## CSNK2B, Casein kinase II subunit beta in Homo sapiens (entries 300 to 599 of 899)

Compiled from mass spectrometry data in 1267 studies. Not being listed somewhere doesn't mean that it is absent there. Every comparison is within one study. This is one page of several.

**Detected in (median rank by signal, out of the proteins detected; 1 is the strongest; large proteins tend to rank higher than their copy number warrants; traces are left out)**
* naive T cells	#1300 of 5400 (1 study)
* DLD-1 cells	#1100 of 3800 (9 studies, middle half 870 to 1300)
* HSC-6 cells	#990 of 3200 (1 study)
* 293T cells (Homo sapiens with Severe acute respiratory syndrome coronavirus 2)	#1500 of 7600 (1 study)
* adipose-derived stem cells	#970 of 3100 (1 study)
* myotubes	#1200 of 4800 (1 study)
* KURAMOCHI cells	#1200 of 5100 (1 study)
* articular chondrocytes	#1500 of 7200 (1 study)
* mesenchymal stem cells	#1200 of 4800 (4 studies, 950 to 3600)
* low-grade serous ovarian carcinoma cell lines	#1300 of 5500 (1 study)
* T cells	#1100 of 3700 (5 studies, 530 to 2000)
* H1944 cells	#910 of 2700 (1 study)
* MDA-MB-468 cells	#1300 of 5600 (5 studies, 1200 to 2200)
* transplanted colon organoids	#1200 of 4700 (1 study)
* Huh7 cells (Homo sapiens with Zika virus)	#750 of 1800 (1 study)
* HK-2 cells (Homo sapiens with Severe acute respiratory syndrome coronavirus 2)	#1200 of 4300 (1 study)
* MM.1S cells	#1300 of 5600 (8 studies, middle half 1100 to 1700)
* CD34+ bone marrow cells	#1100 of 4100 (1 study)
* microglia	#1500 of 7200 (1 study)
* SUM159PT cells	#1300 of 5600 (5 studies, 520 to 2800)
* KMS-34 cells	#1200 of 4700 (1 study)
* THP-1 cells (Homo sapiens with Semliki Forest virus)	#1300 of 4900 (1 study)
* NCI-H838 cells	#1000 of 3100 (1 study)
* amniotic fluid cells	#930 of 2700 (1 study)
* mitral valve	#500 of 780 (1 study)
* memory T cells	#1300 of 5500 (1 study)
* MDA-MB-231 cells	#1200 of 4500 (37 studies, middle half 880 to 1500)
* MM6 cells	#1400 of 5900 (1 study)
* bladder cancer cell lines	#1300 of 4900 (1 study)
* HFF-1 cells	#1200 of 4700 (4 studies, 1200 to 1300)
* Huh1 cells	#1400 of 5900 (2 studies, 1000 to 1800)
* H4 neuroglioma cells	#1100 of 3500 (1 study)
* intrahepatic cholangiocarcinoma cell lines	#940 of 2700 (1 study)
* acute myeloid leukemia cells	#1200 of 4300 (1 study)
* Ewing sarcoma xenograft tumors (Homo sapiens with Mus musculus)	#1400 of 5600 (1 study)
* AMO-1 cells	#1200 of 3900 (2 studies, 1100 to 1200)
* HT-1080 cells	#1300 of 5000 (5 studies, 810 to 3000)
* Caco-2 cells (Homo sapiens with Severe acute respiratory syndrome coronavirus 2)	#1300 of 5100 (4 studies, 820 to 2000)
* KG-1a cells	#1400 of 6000 (1 study)
* MNT-1 cells	#1400 of 5800 (2 studies, 820 to 2000)
* SIG-M5 cells	#1400 of 5800 (1 study)
* A-498 cells	#1300 of 5300 (2 studies, 1100 to 1600)
* MCF-7 cells	#1300 of 4800 (28 studies, middle half 1000 to 1700)
* pancreatic stellate cells	#1200 of 4200 (1 study)
* U2OS cells	#1300 of 4800 (20 studies, middle half 890 to 1900)
* BT-474 cells	#1400 of 5800 (4 studies, 930 to 2600)
* H441 cells	#1600 of 7700 (2 studies, 1600 to 1700)
* olfactory bulb	#970 of 2700 (1 study)
* H1299 cells	#1600 of 7300 (3 studies, 620 to 1600)
* thymus	#1000 of 3100 (1 study)
* teratoma	#1100 of 3400 (1 study)
* VCaP cells	#1500 of 6300 (2 studies, 1400 to 1600)
* HFF-1 cells (Homo sapiens with Human betaherpesvirus 5)	#1300 of 5100 (1 study)
* mature monocyte-derived dendritic cells (Homo sapiens with human herpesvirus 1)	#1200 of 3800 (1 study)
* HT-29 cells	#1600 of 7100 (6 studies, 710 to 3100)
* occipital cortex	#1200 of 3800 (1 study)
* AML cells	#1400 of 5800 (4 studies, 990 to 3200)
* Caki-2 cells	#1100 of 3300 (1 study)
* brain organoids (Homo sapiens with Oropouche virus)	#1400 of 5200 (1 study)
* PeTa cells	#1100 of 3700 (1 study)
* SW1463 cells	#1800 of 8600 (1 study)
* SK-BR-3 cells	#1400 of 5600 (3 studies, 1000 to 2600)
* keratinocytes	#1200 of 4200 (5 studies, 880 to 1800)
* C1R cells	#900 of 2200 (1 study)
* Huh7 cells (Homo sapiens with SARS coronavirus)	#1500 of 6500 (1 study)
* monocyte-derived mature dendritic cells (Homo sapiens with Human alphaherpesvirus 2)	#1200 of 3900 (1 study)
* high-grade glioma	#1300 of 4600 (1 study)
* bone marrow mesenchymal progenitor cells	#1100 of 3500 (1 study)
* BJ-5ta cells	#1500 of 6400 (1 study)
* SeAx cells	#1100 of 3500 (1 study)
* HGEK-16 gingival keratinocytes (Homo sapiens with Aggregatibacter actinomycetemcomitans)	#1100 of 3300 (1 study)
* esophagus	#1500 of 5800 (3 studies, 1400 to 3000)
* MUTZ-3 cells	#1300 of 4200 (1 study)
* HFFF-TERT fibroblasts (Homo sapiens with Human betaherpesvirus 5)	#1600 of 7000 (2 studies, 800 to 2500)
* cerebral cortex	#1400 of 5500 (5 studies, 900 to 2100)
* intervertebral disc (Homo sapiens with Mycobacterium tuberculosis)	#720 of 1400 (1 study)
* HBEC3-KT cells	#1300 of 4600 (1 study)
* NT2-D1 cells	#1400 of 4800 (1 study)
* hematopoietic stem cells	#1200 of 3500 (1 study)
* OCI-AML5 cells	#1500 of 5900 (1 study)
* synovial fibroblasts	#1500 of 6000 (1 study)
* iPS cells	#1100 of 3400 (5 studies, 1000 to 1300)
* A673 cells	#1500 of 5900 (2 studies, 870 to 2200)
* EOL-1 cells	#1500 of 5900 (1 study)
* pancreatic duct-like organoids	#1400 of 5200 (2 studies, 1400 to 1500)
* differentiated neurons	#1100 of 3200 (1 study)
* HD-MB03 cells	#1300 of 4300 (2 studies, 800 to 1800)
* THP-1 cells	#1400 of 4600 (18 studies, middle half 1200 to 1700)
* neuroblastoma cells	#1200 of 3800 (1 study)
* parietal cortex	#1200 of 3700 (1 study)
* bronchial epithelial cells (Homo sapiens with Severe acute respiratory syndrome coronavirus 2)	#1500 of 5400 (1 study)
* temporal lobe	#1200 of 3800 (1 study)
* T-ALL cells	#1400 of 4800 (2 studies, 420 to 2400)
* kidney organoids	#1300 of 3800 (2 studies, 990 to 1500)
* THP-1 macrophages	#1400 of 4800 (9 studies, middle half 1300 to 1800)
* platelets	#1200 of 3500 (5 studies, 1000 to 1900)
* dentate gyrus	#1400 of 4900 (1 study)
* H4 cells	#1400 of 5100 (1 study)
* enteroids	#1600 of 6300 (1 study)
* AGS cells	#1500 of 5300 (3 studies, 1200 to 1700)
* cerebellum	#1200 of 3500 (4 studies, 910 to 1700)
* lentoid bodies	#1900 of 8700 (1 study)
* dermal fibroblasts	#1500 of 5700 (7 studies, 1100 to 2900)
* bronchial epithelial cells	#1400 of 4600 (2 studies, 1200 to 1600)
* NCH82 cells	#1000 of 2600 (1 study)
* differentiated neural progenitor cells	#1600 of 5900 (1 study)
* MEG-01 cells	#1800 of 7300 (2 studies, 1500 to 2000)
* prostate	#1400 of 4700 (2 studies, 1200 to 1600)
* pluripotent stem cell-derived neurons	#1300 of 4100 (1 study)
* NCI-H292 cells	#1600 of 6000 (1 study)
* GAMG cells	#1700 of 7000 (2 studies, 1100 to 2300)
* PNT1A cells	#1500 of 5300 (1 study)
* umbilical cord blood	#980 of 2200 (1 study)
* retina	#1300 of 4100 (2 studies, 1200 to 1500)
* bronchial epithelial cells (Homo sapiens with Severe acute respiratory syndrome-related coronavirus)	#1500 of 5400 (1 study)
* ERα-CALUX cells	#1400 of 4700 (1 study)
* C3A cells	#1200 of 3400 (1 study)
* KYSE-270 cells	#1900 of 8300 (1 study)
* iPSC-derived microglia	#1700 of 6500 (3 studies, 1500 to 1700)
* NCI-H1568 cells	#1800 of 7200 (1 study)
* SF188 cells	#1100 of 2800 (1 study)
* WaGa cells (Homo sapiens with Merkel cell polyomavirus)	#1400 of 4200 (1 study)
* mature monocyte-derived dendritic cells (Homo sapiens with human herpesvirus 2)	#1300 of 3800 (1 study)
* internal thoracic artery endothelial cells	#1200 of 3000 (1 study)
* SU.86.86 cells	#1900 of 7900 (1 study)
* cervical squamous cell carcinoma cells	#1700 of 6300 (1 study)
* VM-Cub-1 cells	#1000 of 2400 (1 study)
* 143B cells	#1400 of 4500 (1 study)
* skin fibroblasts	#1400 of 4500 (6 studies, 1000 to 2200)
* PANC-1 and stellate cell co-culture	#1000 of 2200 (1 study)
* neuroepithelial stem cells	#1200 of 3200 (1 study)
* A549 cells (Homo sapiens with Severe acute respiratory syndrome coronavirus 2)	#1400 of 4100 (4 studies, 740 to 1700)
* frontal cortex	#1300 of 3700 (5 studies, 750 to 2700)
* RH36 cells	#1400 of 4300 (1 study)
* Caki-1 cells	#1100 of 2800 (2 studies, 930 to 1300)
* MFM223 and MDA-MB-231 cells	#1800 of 6900 (1 study)
* HCC38 cells	#670 of 960 (1 study)
* SW48 cells	#1300 of 3400 (1 study)
* LN-18 cells	#1000 of 2300 (1 study)
* CD4+CCR6+ T cells	#1500 of 5000 (1 study)
* NALM-6 cells	#2000 of 8100 (1 study)
* OV231 cells	#1800 of 7200 (1 study)
* liver metastasis	#1800 of 7000 (1 study)
* SD-1 cells	#1600 of 5700 (1 study)
* granulosa cells	#1400 of 4000 (4 studies, 950 to 2600)
* SKM-1 cells	#1700 of 6000 (1 study)
* ARPE-19 cells	#1800 of 6600 (2 studies, 800 to 2700)
* monocyte-derived macrophages	#1600 of 5000 (8 studies, middle half 1300 to 1700)
* A549 cells (Homo sapiens with Influenza A virus)	#1800 of 7100 (4 studies, 870 to 2800)
* T47D cells	#1400 of 4300 (8 studies, middle half 1200 to 1900)
* lung tumor	#1500 of 4700 (5 studies, 1400 to 2200)
* MCF10A cells	#1500 of 4500 (10 studies, middle half 1100 to 1800)
* colorectal cancer organoids	#1700 of 6200 (3 studies, 1000 to 2100)
* myocardium	#1700 of 6000 (1 study)
* Mono-Mac-6 cells	#1700 of 6000 (1 study)
* iPSC-derived neural cells	#2000 of 8300 (1 study)
* premotor cortex	#1300 of 3700 (1 study)
* A549 cells (Homo sapiens with Human adenovirus C serotype 5)	#1700 of 5600 (1 study)
* low-density neutrophils	#1300 of 3200 (1 study)
* left ventricle myocardium	#1200 of 2800 (1 study)
* osteosarcoma cells	#1900 of 7100 (1 study)
* Hs 766T cells	#1100 of 2400 (2 studies)
* circulating osteoprogenitor cells	#1200 of 2900 (1 study)
* SiHa cells (Homo sapiens with Human papillomavirus type 16)	#1400 of 3900 (1 study)
* temporal cortex	#1600 of 5300 (1 study)
* Patu-T cells	#1200 of 2800 (1 study)
* CuFi-5 cells	#1400 of 3700 (1 study)
* SNU-C5 cells (Homo sapiens with Escherichia coli)	#2200 of 9100 (1 study)
* bone marrow plasma cells	#1600 of 4900 (2 studies, 1300 to 1900)
* cancer-associated fibroblasts	#1900 of 6700 (2 studies, 1300 to 2400)
* cytotrophoblast progenitor cells	#1200 of 2900 (1 study)
* HFF-1 cells (Homo sapiens with Monkeypox virus)	#1300 of 3000 (1 study)
* COR-L24 cells	#2100 of 8500 (1 study)
* UPMD2 cells	#1300 of 3200 (1 study)
* epidermal keratinocytes	#1200 of 2600 (2 studies, 800 to 1500)
* U1 cells (Homo sapiens with Human immunodeficiency virus 1)	#1800 of 6400 (1 study)
* liver sinusoidal endothelial cells	#1900 of 6800 (1 study)
* DKFZ-BT66 cells	#1700 of 5700 (1 study)
* melanoma	#2000 of 7300 (3 studies, 720 to 3300)
* Kasumi-1 cells	#1500 of 4500 (3 studies, 670 to 1700)
* glomeruli	#1400 of 4000 (2 studies, 1300 to 1600)
* prostate cancer organoids	#1900 of 7100 (1 study)
* endothelial cells	#1500 of 4300 (1 study)
* KM12 cells	#1700 of 5500 (2 studies, 1400 to 2000)
* dermal microvascular endothelial cells	#1900 of 6700 (2 studies, 1300 to 2500)
* intestinal organoid monolayers (Homo sapiens with microbial community)	#1900 of 6300 (1 study)
* ME-1 cells	#1800 of 5800 (1 study)
* Hs 578T cells	#1800 of 5600 (2 studies, 1600 to 1900)
* HaCaT cells (Homo sapiens with Human alphaherpesvirus 1)	#1800 of 5800 (1 study)
* placenta	#1200 of 2500 (1 study)
* QH cells	#1400 of 3500 (1 study)
* OE19 cells	#1300 of 3200 (1 study)
* SNU-C5 cells	#2100 of 8000 (1 study)
* Ishikawa cells	#1700 of 5400 (2 studies, 820 to 2600)
* 451Lu cells	#1500 of 4000 (1 study)
* subcutaneous adipose tissue	#1600 of 4800 (2 studies, 1400 to 1800)
* activated CD4+ T cells	#1400 of 3400 (1 study)
* prefrontal cortex	#1700 of 5000 (2 studies, 720 to 2600)
* TEX cells	#2000 of 6800 (1 study)
* podocytes	#1200 of 2400 (1 study)
* OMM2.5 cells	#1400 of 3400 (1 study)
* THP-1 cells (Homo sapiens with Mycobacterium marinum)	#1300 of 3100 (1 study)
* D283 Med cells	#2300 of 9600 (1 study)
* induced regulatory T cells	#1400 of 3500 (1 study)
* iPSC-derived macrophages	#1600 of 4500 (4 studies, 1300 to 2500)
* lung	#1700 of 5300 (6 studies, 970 to 4300)
* colon organoids	#1400 of 3300 (3 studies, 770 to 1600)
* RPTEC/TERT1 cells	#1400 of 3300 (2 studies, 1100 to 1700)
* epidermis of skin equivalent	#1500 of 3700 (1 study)
* SW1990 cells	#2000 of 7000 (1 study)
* dorsolateral prefrontal cortex	#1300 of 2800 (1 study)
* iPSC-derived retinal pigment epithelium	#2100 of 7600 (1 study)
* ascending colon	#1200 of 2300 (1 study)
* kidney	#1500 of 3700 (4 studies, 1300 to 3900)
* CD8+ T cells	#1100 of 2100 (2 studies, 920 to 1300)
* white matter	#1500 of 3600 (3 studies, 1300 to 1700)
* entorhinal cortex	#1700 of 4800 (1 study)
* BPH1 cells	#970 of 1600 (1 study)
* chronic lymphocytic leukemia cells	#1500 of 3800 (3 studies, 1200 to 1800)
* pancreas	#1600 of 4500 (5 studies, 1100 to 3700)
* monocytes (Homo sapiens with Zika virus)	#1300 of 2800 (1 study)
* 786-O cells	#1100 of 2200 (1 study)
* pleura	#1800 of 5500 (1 study)
* bone marrow mesenchymal stromal cells	#1700 of 4800 (2 studies, 1300 to 2100)
* EGI-1 cells	#1900 of 5800 (1 study)
* fibroblasts	#1900 of 5700 (6 studies, 840 to 3000)
* CD8+ CAR-T cells	#2000 of 6400 (1 study)
* HFFF-TERT fibroblasts	#2000 of 6900 (2 studies, 1900 to 2100)
* SaOS-2 cells	#1800 of 5400 (2 studies, 1200 to 2400)
* brain microvascular endothelial cells	#1700 of 4900 (5 studies, 1000 to 2700)
* dental pulp stem cells	#1600 of 4400 (1 study)
* primary hepatocytes	#1800 of 5400 (2 studies, 1600 to 2000)
* exocrine pancreas parenchyma	#1900 of 5900 (1 study)
* foreskin fibroblasts	#1300 of 3000 (3 studies, 930 to 3700)
* tear fluid	#1400 of 3200 (2 studies, 1300 to 1500)
* myoblasts	#1400 of 3400 (1 study)
* HFFF-TERT fibroblasts (Homo sapiens with Vaccinia virus)	#2100 of 6900 (2 studies)
* SUIT-2 cells	#1200 of 2300 (2 studies)
* A549-hACE2 cells (Homo sapiens with Severe acute respiratory syndrome coronavirus 2)	#2100 of 6700 (1 study)
* Capan-2 cells	#1200 of 2400 (3 studies, 960 to 1400)
* WM239A cells	#2100 of 7200 (1 study)
* giant cell tumor of bone cells	#2100 of 7000 (1 study)
* BT-20 cells	#2000 of 6000 (2 studies, 980 to 3000)
* exocrine pancreas	#1900 of 5800 (2 studies, 1700 to 2200)
* SK-HEP-1 cells	#1500 of 3600 (1 study)
* A549-hACE2 cells	#2100 of 6700 (1 study)
* OCI-Ly1 cells	#2300 of 7900 (1 study)
* alveolar type 2 epithelial cells	#1300 of 2600 (1 study)
* colon goblet cells	#2100 of 6800 (1 study)
* ML-2 cells	#1900 of 5800 (1 study)
* monocytes	#1400 of 3000 (3 studies, 1200 to 1400)
* OKF6/TERT1 cells	#1600 of 4100 (1 study)
* UMRC-2 cells	#1300 of 2400 (1 study)
* brain	#1700 of 4500 (4 studies, 1200 to 3100)
* heart left ventricle	#2100 of 6800 (2 studies, 1900 to 2300)
* iPSC-derived neuronal cells	#2300 of 7600 (1 study)
* MDA-MB-436 cells	#1000 of 1600 (1 study)
* HFFF2 cells (Homo sapiens with Human betaherpesvirus 5)	#2100 of 6800 (1 study)
* RT-112 cells	#1300 of 2600 (2 studies, 1300 to 1400)
* CFPAC-1 cells	#1200 of 2200 (2 studies, 1100 to 1400)
* blood	#1500 of 3400 (1 study)
* 2-cell embryo	#2000 of 6100 (1 study)
* meibomian gland carcinoma cells	#1600 of 3800 (1 study)
* H226 cells	#1500 of 3100 (1 study)
* H1792 cells	#1400 of 2900 (1 study)
* temporal artery	#1700 of 4200 (1 study)
* cardiac microtissue	#1500 of 3300 (1 study)
* UM-UC-3 cells	#1700 of 4100 (2 studies, 1500 to 1900)
* adipose tissue mast cells	#1400 of 3000 (1 study)
* coronary artery smooth muscle cells	#1600 of 3600 (2 studies, 1200 to 1900)
* pheochromocytoma cells	#1600 of 3600 (1 study)
* pericytes	#2100 of 6500 (1 study)
* dermal lymphatic endothelial cells	#1800 of 4600 (1 study)
* ChiPS4 cells	#1600 of 3900 (1 study)
* right atrial appendage	#1700 of 3900 (1 study)
* occipital artery	#1700 of 4200 (1 study)
* mesangial cells	#2200 of 6800 (1 study)
* LM2 cells	#2300 of 7400 (1 study)
* stem cell-derived cardiomyocyte aggregates	#1700 of 4000 (1 study)
* glomerulus	#1100 of 1800 (1 study)
* BT-549 cells	#2000 of 5900 (4 studies, 1300 to 3200)
* Huh-7 Lunet cells	#1400 of 2700 (1 study)
* urinary bladder	#1800 of 4600 (1 study)
* fibroblasts (Homo sapiens with Murine respirovirus)	#2300 of 7300 (1 study)
* amygdala	#1100 of 1700 (1 study)
* urothelial tumor cells	#1600 of 3700 (1 study)
* induced hepatocytes	#2100 of 5900 (1 study)
* epidermis	#1200 of 2100 (2 studies, 1000 to 1400)
* astrocytes (Homo sapiens with Severe acute respiratory syndrome coronavirus 2)	#2000 of 5600 (1 study)
* placental villi (Homo sapiens with Zika virus)	#1500 of 3200 (1 study)
* Tig120 fibroblasts	#1600 of 3500 (1 study)
* bone marrow mesenchymal stem cells	#2000 of 5500 (2 studies, 1500 to 2500)
* nasal mucosa	#1700 of 4000 (1 study)
* skin mast cells	#1500 of 2900 (1 study)
* skeletal muscle	#1500 of 2800 (6 studies, 620 to 2600)
* 1411H cells	#1200 of 2100 (1 study)
* placental villi	#1600 of 3200 (1 study)
* Huh7 cells (Homo sapiens with MERS coronavirus)	#2300 of 6900 (1 study)
* nasal epithelium ALI culture (Homo sapiens with Severe acute respiratory syndrome coronavirus 2)	#1800 of 4300 (1 study)
* CD8+ T cell clones	#1500 of 2800 (1 study)